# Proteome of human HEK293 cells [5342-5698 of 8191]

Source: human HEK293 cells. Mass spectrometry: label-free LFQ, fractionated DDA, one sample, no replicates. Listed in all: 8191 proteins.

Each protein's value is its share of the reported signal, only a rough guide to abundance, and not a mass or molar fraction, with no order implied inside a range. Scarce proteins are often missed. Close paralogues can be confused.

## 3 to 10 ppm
gene	protein_id	protein
A8K6D4	A8K6D4	NAD kinase
A8K7W3	A8K7W3	Protein SGT1 homolog
ACAD8	Q9UKU7	Isobutyryl-CoA dehydrogenase, mitochondrial
ACTR5	Q9H9F9	Actin-related protein 5
ACTR6	Q9GZN1	Actin-related protein 6
AFTPH	Q6ULP2	Aftiphilin
AGPAT2	O15120	1-acyl-sn-glycerol-3-phosphate acyltransferase beta
ALDH7A1	P49419	Alpha-aminoadipic semialdehyde dehydrogenase
ALG10/ALG10B	Q5BKT4	Dol-P-Glc:Glc(2)Man(9)GlcNAc(2)-PP-Dol alpha-1,2-glucosyltransferase
ALG3	Q92685	Dol-P-Man:Man(5)GlcNAc(2)-PP-Dol alpha-1,3-mannosyltransferase
ANAPC10	Q9UM13	Anaphase-promoting complex subunit 10
ANKRD46	Q86W74	Ankyrin repeat domain-containing protein 46
ANO6	Q4KMQ2	Anoctamin-6
APBB1	O00213	Amyloid beta precursor protein binding family B member 1
APPL2	Q8NEU8	DCC-interacting protein 13-beta
ARB2A	Q8WUF8	Cotranscriptional regulator ARB2A
ARID3B	Q8IVW6	AT-rich interactive domain-containing protein 3B
ARL6IP6	Q8N6S5	ADP-ribosylation factor-like protein 6-interacting protein 6
ARMC9	Q7Z3E5	LisH domain-containing protein ARMC9
ASAP1	Q9ULH1	Arf-GAP with SH3 domain, ANK repeat and PH domain-containing protein 1
ATAT1	Q5SQI0	Alpha-tubulin N-acetyltransferase 1
ATG13	O75143	Autophagy-related protein 13
ATP11A	P98196	Phospholipid-transporting ATPase IH
B2R959	B2R959	cDNA, FLJ94229, highly similar to Homo sapiens heterogeneous nuclear ribonucleoprotein L (HNRPL),mRNA
B3GAT3	O94766	Galactosylgalactosylxylosylprotein 3-beta-glucuronosyltransferase 3
B4DVK5	B4DVK5	DNA replication licensing factor MCM5
B4GALT6	Q9UBX8	Beta-1,4-galactosyltransferase 6
B7Z4U9	B7Z4U9	Calpastatin
BACH1	O14867	Transcription regulator protein BACH1
BAD	Q92934	Bcl2-associated agonist of cell death
BARGIN	Q6ZT62	Bargin
BCKDK	O14874	Branched-chain alpha-ketoacid dehydrogenase kinase
BCL7A	Q4VC05	B-cell CLL/lymphoma 7 protein family member A
BCL7C	Q8WUZ0	B-cell CLL/lymphoma 7 protein family member C
BICD1	Q96G01	Protein bicaudal D homolog 1
BIRC2	Q13490	Baculoviral IAP repeat-containing protein 2
BLTP3A	Q6BDS2	Bridge-like lipid transfer protein family member 3A
BLTP3B	A0JNW5	Bridge-like lipid transfer protein family member 3B
BMP2K	Q9NSY1	BMP-2-inducible protein kinase
BRF1	Q92994	Transcription factor IIIB 90 kDa subunit
C15orf39	Q6ZRI6	Uncharacterized protein C15orf39
C19orf47	Q8N9M1	Uncharacterized protein C19orf47
C3orf38	Q5JPI3	Uncharacterized protein C3orf38
C8orf82	Q6P1X6	UPF0598 protein C8orf82
CACUL1	Q86Y37	CDK2-associated and cullin domain-containing protein 1
CAMK4	Q16566	Calcium/calmodulin-dependent protein kinase type IV
CAPN15	O75808	Calpain-15
CAPN2	P17655	Calpain-2 catalytic subunit
CCDC90B	Q9GZT6	Coiled-coil domain-containing protein 90B, mitochondrial
CD9	P21926	CD9 antigen
CDC25C	P30307	M-phase inducer phosphatase 3
CENPS	Q8N2Z9	Centromere protein S
CENPVL2/CENPVL1/CENPVL3	P0DPI3	Centromere protein V-like protein 2
CEP192	Q8TEP8	Centrosomal protein of 192 kDa
CEP44	Q9C0F1	Centrosomal protein of 44 kDa
CEP76	Q8TAP6	Centrosomal protein of 76 kDa
CEP78	Q5JTW2	Centrosomal protein of 78 kDa
CETN2	P41208	Centrin-2
CHML	P26374	Rab proteins geranylgeranyltransferase component A 2
CHMP6	Q96FZ7	Charged multivesicular body protein 6
COBLL1	A0A0X1KG75	Cordon-bleu WH2 repeat protein like 1
COL6A1	P12109	Collagen alpha-1(VI) chain
CRIPT	Q9P021	Cysteine-rich PDZ-binding protein
CRYBG2	Q8N1P7	Beta/gamma crystallin domain-containing protein 2
CSNK1D	P48730	Casein kinase I isoform delta
CTIF	O43310	CBP80/20-dependent translation initiation factor
CTSZ	Q9UBR2	Cathepsin Z
CUL7	Q14999	Cullin-7
CWC25	Q9NXE8	Pre-mRNA-splicing factor CWC25 homolog
CYB5R4	Q7L1T6	Cytochrome b5 reductase 4
DCAF5	Q96JK2	DDB1- and CUL4-associated factor 5
DEPDC1	Q5TB30	DEP domain-containing protein 1A
DGAT1	O75907	Diacylglycerol O-acyltransferase 1
DIPK2A	Q8NDZ4	Divergent protein kinase domain 2A
DMD	P11532	Dystrophin
DMXL1	Q9Y485	DmX-like protein 1
DNA2	P51530	DNA replication ATP-dependent helicase/nuclease DNA2
DNAAF2	Q9NVR5	Protein kintoun
DNMT3B	Q9UBC3	DNA (cytosine-5)-methyltransferase 3B
DNTTIP1	Q9H147	Deoxynucleotidyltransferase terminal-interacting protein 1
DOP1B	Q9Y3R5	Protein DOP1B
DSCC1	Q9BVC3	Sister chromatid cohesion protein DCC1
DTL	Q9NZJ0	Denticleless protein homolog
DUSP9	Q99956	Dual specificity protein phosphatase 9
ELP5	Q8TE02	Elongator complex protein 5
ELP6	Q0PNE2	Elongator complex protein 6
ENOSF1	Q7L5Y1	Mitochondrial enolase superfamily member 1
EPHA2	P29317	Ephrin type-A receptor 2
EPHB4	P54760	Ephrin type-B receptor 4
ERBB2	P04626	Receptor tyrosine-protein kinase erbB-2
ERF	P50548	ETS domain-containing transcription factor ERF
ESCO2	Q56NI9	N-acetyltransferase ESCO2
EYA4	O95677	Protein phosphatase EYA4
EZH1	Q92800	Histone-lysine N-methyltransferase EZH1
FADS1	A0A0A0MR51	Acyl-CoA (8-3)-desaturase
FAM118A	Q9NWS6	Protein FAM118A
FAM133B/FAM133A	Q5BKY9	Protein FAM133B
FAM234A	Q9H0X4	Protein FAM234A
FAM32A	Q9Y421	Protein FAM32A
FAR2	Q96K12	Fatty acyl-CoA reductase 2
FBXL20	Q96IG2	F-box/LRR-repeat protein 20
FBXO11	Q86XK2	F-box only protein 11
FBXO21	O94952	F-box only protein 21
FBXW9	Q5XUX1	F-box/WD repeat-containing protein 9
FIGNL1	Q6PIW4	Fidgetin-like protein 1
FLCN	Q8NFG4	Folliculin
FOXJ3	Q9UPW0	Forkhead box protein J3
FPGT	O14772	Fucose-1-phosphate guanylyltransferase
FRMPD4	Q14CM0	FERM and PDZ domain-containing protein 4
FUNDC2	Q9BWH2	FUN14 domain-containing protein 2
G6PC3	Q9BUM1	Glucose-6-phosphatase 3
GALNT1	Q10472	Polypeptide N-acetylgalactosaminyltransferase 1
GALT	P07902	Galactose-1-phosphate uridylyltransferase
GAP43	P17677	Neuromodulin
GCAT	O75600	2-amino-3-ketobutyrate coenzyme A ligase, mitochondrial
GDE1	Q9NZC3	Glycerophosphodiester phosphodiesterase 1
GEMIN8	Q9NWZ8	Gem-associated protein 8
GFPT2	O94808	Glutamine--fructose-6-phosphate aminotransferase [isomerizing] 2
GLCE	O94923	D-glucuronyl C5-epimerase
GLIPR2	Q9H4G4	Golgi-associated plant pathogenesis-related protein 1
GON7	Q9BXV9	EKC/KEOPS complex subunit GON7
GPAT3	Q53EU6	Glycerol-3-phosphate acyltransferase 3
GPATCH1	Q9BRR8	G patch domain-containing protein 1
GPR107	Q5VW38	Protein GPR107
GTF2H4	Q92759	General transcription factor IIH subunit 4
GTF2IRD1	Q9UHL9	General transcription factor II-I repeat domain-containing protein 1
GULP1	Q9UBP9	PTB domain-containing engulfment adapter protein 1
GXYLT1	Q4G148	Glucoside xylosyltransferase 1
H6PD	O95479	GDH/6PGL endoplasmic bifunctional protein
H7C417	H7C417	CRAL-TRIO domain-containing protein
HABP4	Q5JVS0	Intracellular hyaluronan-binding protein 4
HAUS2	Q9NVX0	HAUS augmin-like complex subunit 2
HDAC5	Q9UQL6	Histone deacetylase 5
HECA	Q9UBI9	Headcase protein homolog
HEL-176	V9HVZ7	Epididymis luminal protein 176
HEMK2	Q9Y5N5	Methyltransferase HEMK2
HMBOX1	Q6NT76	Homeobox-containing protein 1
HMGCL	P35914	Hydroxymethylglutaryl-CoA lyase, mitochondrial
HSD17B7	P56937	3-keto-steroid reductase/17-beta-hydroxysteroid dehydrogenase 7
HTATIP2	Q9BUP3	Protein HTATIP2
ICE2	Q659A1	Little elongation complex subunit 2
IER3IP1	Q9Y5U9	Immediate early response 3-interacting protein 1
IFT56	A0AVF1	Intraflagellar transport protein 56
IFT57	Q9NWB7	Intraflagellar transport protein 57 homolog
ING5	Q8WYH8	Inhibitor of growth protein 5
INO80E	Q8NBZ0	INO80 complex subunit E
INPP5F	Q9Y2H2	Phosphatidylinositide phosphatase SAC2
INTS12	Q96CB8	Integrator complex subunit 12
IRS4	O14654	Insulin receptor substrate 4
ISCA1	Q9BUE6	Iron-sulfur cluster assembly 1 homolog, mitochondrial
IVNS1ABP	Q9Y6Y0	Influenza virus NS1A-binding protein
JMJD4	Q9H9V9	2-oxoglutarate and iron-dependent oxygenase JMJD4
KANSL3	Q9P2N6	KAT8 regulatory NSL complex subunit 3
KCT2	Q8NC54	Keratinocyte-associated transmembrane protein 2
KDM4B	O94953	Lysine-specific demethylase 4B
KIAA0930	Q6ICG6	Uncharacterized protein KIAA0930
KIF18B	Q86Y91	Kinesin-like protein KIF18B
KLC3	Q6P597	Kinesin light chain 3
KLHL13	Q9P2N7	Kelch-like protein 13
L1RE1	Q9UN81	LINE-1 retrotransposable element ORF1 protein
L3MBTL2	Q969R5	Lethal(3)malignant brain tumor-like protein 2
LAMA5	O15230	Laminin subunit alpha-5
LETMD1	Q6P1Q0	LETM1 domain-containing protein 1
LIN9	Q5TKA1	Protein lin-9 homolog
LMBRD2	Q68DH5	G-protein coupled receptor-associated protein LMBRD2
LMTK2	Q8IWU2	Serine/threonine-protein kinase LMTK2
LRCH4	O75427	Leucine-rich repeat and calponin homology domain-containing protein 4
LYSMD1	Q96S90	LysM and putative peptidoglycan-binding domain-containing protein 1
LZTR1	Q8N653	Leucine-zipper-like transcriptional regulator 1
MADD	Q8WXG6	MAP kinase-activating death domain protein
MAGI1	Q96QZ7	Membrane-associated guanylate kinase, WW and PDZ domain-containing protein 1
MAN1A2	O60476	Mannosyl-oligosaccharide 1,2-alpha-mannosidase IB
MAP4K3	Q8IVH8	Mitogen-activated protein kinase kinase kinase kinase 3
MAPK12	P53778	Mitogen-activated protein kinase 12
MARK1	Q9P0L2	Serine/threonine-protein kinase MARK1
MARK3	P27448	MAP/microtubule affinity-regulating kinase 3
MAU2	Q9Y6X3	MAU2 chromatid cohesion factor homolog
MCEE	Q96PE7	Methylmalonyl-CoA epimerase, mitochondrial
MCM10	Q7L590	Protein MCM10 homolog
MEA1	A0A2R8Y7W8	Male-enhanced antigen 1
MED11	Q9P086	Mediator of RNA polymerase II transcription subunit 11
MED20	Q9H944	Mediator of RNA polymerase II transcription subunit 20
MED9	Q9NWA0	Mediator of RNA polymerase II transcription subunit 9
MEF2D	Q14814	Myocyte-specific enhancer factor 2D
MEIS2	O14770	Homeobox protein Meis2
MFSD10	Q14728	Major facilitator superfamily domain-containing protein 10
MICAL1	Q8TDZ2	[F-actin]-monooxygenase MICAL1
MINDY3	Q9H8M7	Ubiquitin carboxyl-terminal hydrolase MINDY-3
MKKS	Q9HB66	Alternative protein MKKS
MLLT11	Q13015	Protein AF1q
MLXIP	Q9HAP2	MLX-interacting protein
MMACHC	Q9Y4U1	Cyanocobalamin reductase / alkylcobalamin dealkylase
MOB2	Q70IA6	MOB kinase activator 2
MOCS2	O96007	Molybdopterin synthase catalytic subunit
MRGBP	Q9NV56	MRG/MORF4L-binding protein
MRM2	Q9UI43	rRNA methyltransferase 2, mitochondrial
MSL1	Q68DK7	Male-specific lethal 1 homolog
MTFR1	Q15390	Mitochondrial fission regulator 1
MTFR1L	Q9H019	Mitochondrial fission regulator 1-like
MTIF3	Q9H2K0	Translation initiation factor IF-3, mitochondrial
MTRES1	Q9P0P8	Mitochondrial transcription rescue factor 1
MYADM	Q96S97	Myeloid-associated differentiation marker
MYBL2	P10244	Myb-related protein B
MYO5C	Q9NQX4	Unconventional myosin-Vc
NAF1	Q96HR8	H/ACA ribonucleoprotein complex non-core subunit NAF1
NARS	K7ENF0	
NCK2	O43639	Cytoplasmic protein NCK2
NCOA6	Q14686	Nuclear receptor coactivator 6
ND1	A0A0G2UNI1	NADH-ubiquinone oxidoreductase chain 1
NDRG2	Q9UN36	Protein NDRG2
NECTIN3	Q9NQS3	Nectin-3
NEK4	P51957	Serine/threonine-protein kinase Nek4
NEU1	Q99519	Sialidase-1
NKIRAS2	Q9NYR9	NF-kappa-B inhibitor-interacting Ras-like protein 2
NPEPL1	Q8NDH3	Probable aminopeptidase NPEPL1
NQO2	P16083	Ribosyldihydronicotinamide dehydrogenase [quinone]
NRBF2	Q96F24	Nuclear receptor-binding factor 2
NRF1	Q16656	Nuclear respiratory factor 1
NRM	Q8IXM6	Nurim
NUFIP1	Q9UHK0	FMR1-interacting protein NUFIP1
ORC6	Q9Y5N6	Origin recognition complex subunit 6
OSBPL10	Q9BXB5	Oxysterol-binding protein-related protein 10
OSBPL2	Q9H1P3	Oxysterol-binding protein-related protein 2
PALM	O75781	Paralemmin-1
PANK2	Q9BZ23	Pantothenate kinase 2, mitochondrial
PASK	Q96RG2	PAS domain-containing serine/threonine-protein kinase
PDLIM4	P50479	PDZ and LIM domain protein 4
PEAK1	Q9H792	Inactive tyrosine-protein kinase PEAK1
PHRF1	Q9P1Y6	PHD and RING finger domain-containing protein 1
PIK3R1	P27986	Phosphatidylinositol 3-kinase regulatory subunit alpha
PIP4K2A	P48426	Phosphatidylinositol 5-phosphate 4-kinase type-2 alpha
PKMYT1	Q99640	Membrane-associated tyrosine- and threonine-specific cdc2-inhibitory kinase
PLEKHM2	Q8IWE5	Pleckstrin homology domain-containing family M member 2
PLGRKT	Q9HBL7	Plasminogen receptor (KT)
PODXL2	Q9NZ53	Podocalyxin-like protein 2
PPIC	P45877	Peptidyl-prolyl cis-trans isomerase C
PPP2R2D	Q66LE6	Serine/threonine-protein phosphatase 2A 55 kDa regulatory subunit B delta isoform
PRKD3	O94806	Serine/threonine-protein kinase D3
PRKG1	Q13976	cGMP-dependent protein kinase 1
PSMC3IP	Q9P2W1	Homologous-pairing protein 2 homolog
PTBP2	Q9UKA9	Polypyrimidine tract-binding protein 2
PTGDS	P41222	Prostaglandin-H2 D-isomerase
PTRH1	Q86Y79	Peptidyl-tRNA hydrolase
PUS3	Q9BZE2	tRNA pseudouridine(38/39) synthase
RAB3D	O95716	Ras-related protein Rab-3D
RABAC1	Q9UI14	Prenylated Rab acceptor protein 1
RAD51	Q06609	DNA repair protein RAD51 homolog 1
RAD51AP1	Q96B01	RAD51-associated protein 1
RBM4B	Q9BQ04	RNA-binding protein 4B
RC3H1	Q5TC82	Roquin-1
RC3H2	Q9HBD1	Roquin-2
REEP3	Q6NUK4	Receptor expression-enhancing protein 3
RETREG2	Q8NC44	Reticulophagy regulator 2
RNF220	Q5VTB9	E3 ubiquitin-protein ligase RNF220
RNF7	Q9UBF6	RING-box protein 2
RPL22L1	Q6P5R6	Ribosomal protein eL22-like
RPL39/RPL39P5	P62891	Large ribosomal subunit protein eL39
RPS6KA4	O75676	Ribosomal protein S6 kinase alpha-4
RRN3	Q9NYV6	RNA polymerase I-specific transcription initiation factor RRN3
RUFY2	Q8WXA3	RUN and FYVE domain-containing protein 2
RUFY3	Q7L099	Protein RUFY3
SATB2	C9JR56	DNA-binding protein SATB
SCAPER	Q9BY12	S phase cyclin A-associated protein in the endoplasmic reticulum
SDHAF2	Q9NX18	Succinate dehydrogenase assembly factor 2, mitochondrial
SDHAF4	Q5VUM1	Succinate dehydrogenase assembly factor 4, mitochondrial
SELENOH	Q8IZQ5	Selenoprotein H
SENP2	Q9HC62	Sentrin-specific protease 2
SERGEF	Q9UGK8	Secretion-regulating guanine nucleotide exchange factor
SGF29	Q96ES7	SAGA-associated factor 29
SGPP1	Q9BX95	Sphingosine-1-phosphate phosphatase 1
SIKE1	Q9BRV8	Suppressor of IKBKE 1
SINHCAF	Q9NP50	SIN3-HDAC complex-associated factor
SLC12A6	Q9UHW9	Solute carrier family 12 member 6
SLC25A15	Q9Y619	Mitochondrial ornithine transporter 1
SLC30A7	Q8NEW0	Zinc transporter 7
SLC39A1	Q9NY26	Zinc transporter ZIP1
SLC43A1	O75387	Large neutral amino acids transporter small subunit 3
SMG5	Q9UPR3	Nonsense-mediated mRNA decay factor SMG5
SMYD4	Q8IYR2	Protein-lysine N-methyltransferase SMYD4
SRGAP1	Q7Z6B7	SLIT-ROBO Rho GTPase-activating protein 1
STAT6	P42226	Signal transducer and activator of transcription 6
STIM2	Q9P246	Stromal interaction molecule 2
STK25	O00506	Serine/threonine-protein kinase 25
STX17	P56962	Syntaxin-17
STX2	P32856	Syntaxin-2
STXBP5	Q5T5C0	Syntaxin-binding protein 5
SUFU	Q9UMX1	Suppressor of fused homolog
SUOX	P51687	Sulfite oxidase, mitochondrial
TAF1C	Q15572	TATA box-binding protein-associated factor RNA polymerase I subunit C
TATDN3	Q17R31	Deoxyribonuclease TATDN3
TCF12	Q99081	Transcription factor 12
TCF3	P15923	Transcription factor E2-alpha
TDRD7	Q8NHU6	Tudor domain-containing protein 7
TEAD1	P28347	Transcriptional enhancer factor TEF-1
TGFBRAP1	Q8WUH2	Transforming growth factor-beta receptor-associated protein 1
THAP11	Q96EK4	THAP domain-containing protein 11
THAP4	Q8WY91	Peroxynitrite isomerase THAP4
THEM4	Q5T1C6	Acyl-coenzyme A thioesterase THEM4
THEM6	Q8WUY1	Protein THEM6
TIMM10B	Q9Y5J6	Mitochondrial import inner membrane translocase subunit Tim10 B
TLCD1	Q96CP7	TLC domain-containing protein 1
TLCD3A	Q8TBR7	TLC domain-containing protein 3A
TM2D3	Q9BRN9	TM2 domain-containing protein 3
TMED3	Q9Y3Q3	Transmembrane emp24 domain-containing protein 3
TMED8	Q6PL24	Protein TMED8
TMEM106B	Q9NUM4	Transmembrane protein 106B
TMEM115	Q12893	Transmembrane protein 115
TMEM164	Q5U3C3	Transmembrane protein 164
TMEM179B	Q7Z7N9	Transmembrane protein 179B
TNFAIP8	O95379	Tumor necrosis factor alpha-induced protein 8
TNIK	Q9UKE5	TRAF2 and NCK-interacting protein kinase
TRADD	Q15628	Tumor necrosis factor receptor type 1-associated DEATH domain protein
TRAF3IP1	Q8TDR0	TRAF3-interacting protein 1
TRAPPC1	Q9Y5R8	Trafficking protein particle complex subunit 1
TRAPPC6B	Q86SZ2	Trafficking protein particle complex subunit 6B
TRIM2	Q9C040	Tripartite motif-containing protein 2
TRIM56	Q9BRZ2	E3 ubiquitin-protein ligase TRIM56
TRNAU1AP	Q9NX07	tRNA selenocysteine 1-associated protein 1
TSPAN15	O95858	Tetraspanin-15
TUSC1	Q2TAM9	Tumor suppressor candidate gene 1 protein
TWNK	Q96RR1	Twinkle mtDNA helicase
TYW1	Q9NV66	S-adenosyl-L-methionine-dependent tRNA 4-demethylwyosine synthase TYW1
UAP1L1	Q3KQV9	UDP-N-acetylhexosamine pyrophosphorylase-like protein 1
UBE2B	P63146	Ubiquitin-conjugating enzyme E2 B
UBE2E1	P51965	Ubiquitin-conjugating enzyme E2 E1
UBE2H	P62256	Ubiquitin-conjugating enzyme E2 H
UGGT2	Q9NYU1	UDP-glucose:glycoprotein glucosyltransferase 2
ULK3	Q6PHR2	Serine/threonine-protein kinase ULK3
UQCC4	Q4G0I0	Ubiquinol-cytochrome c reductase complex assembly factor 4
USF1	P22415	Upstream stimulatory factor 1
USP32	Q8NFA0	Ubiquitin carboxyl-terminal hydrolase 32
USP33	Q8TEY7	Ubiquitin carboxyl-terminal hydrolase 33
USP42	Q9H9J4	Ubiquitin carboxyl-terminal hydrolase 42
VEZF1	Q14119	Vascular endothelial zinc finger 1
VGLL4	Q14135	Transcription cofactor vestigial-like protein 4
VKORC1	Q9BQB6	Vitamin K epoxide reductase complex subunit 1
VMA21	Q3ZAQ7	Vacuolar ATPase assembly integral membrane protein VMA21
VTI1A	Q96AJ9	Vesicle transport through interaction with t-SNAREs homolog 1A
WDR59	Q6PJI9	GATOR2 complex protein WDR59
WDR83	Q9BRX9	WD repeat domain-containing protein 83
XPA	P23025	DNA repair protein complementing XP-A cells
ZBTB40	Q9NUA8	Zinc finger and BTB domain-containing protein 40
ZFHX4	Q86UP3	Zinc finger homeobox protein 4
ZFYVE19	Q96K21	Abscission/NoCut checkpoint regulator
ZMYM1	Q5SVZ6	Zinc finger MYM-type protein 1
ZNF121	P58317	Zinc finger protein 121
ZNF146	Q15072	Zinc finger protein OZF
ZNF24	P17028	Zinc finger protein 24
ZNF292	O60281	Zinc finger protein 292
ZNF48	Q96MX3	Zinc finger protein 48
ZNF516	Q92618	Zinc finger protein 516
ZNF639	Q9UID6	Zinc finger protein 639
ZNF706	Q9Y5V0	Zinc finger protein 706
ZNF711	Q9Y462	Zinc finger protein 711
ZNF766	Q5HY98	Zinc finger protein 766
ZNF800	Q2TB10	Zinc finger protein 800
ZZZ3	Q8IYH5	ZZ-type zinc finger-containing protein 3